Nucleoside diphosphate kinase (NME3) in Chlorocebus sabaeus

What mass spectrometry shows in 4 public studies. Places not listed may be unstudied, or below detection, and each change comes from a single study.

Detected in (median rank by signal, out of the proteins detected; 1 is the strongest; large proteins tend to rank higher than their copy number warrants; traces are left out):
- COS-7 cells: #3400 of 7900 (1 study)
- Vero E6 cells (Chlorocebus sabaeus with Severe acute respiratory syndrome coronavirus 2): #3000 of 5300 (2 studies, 2100 to 3800)
- Vero E6 cells: #3300 of 5100 (2 studies, 2800 to 3900)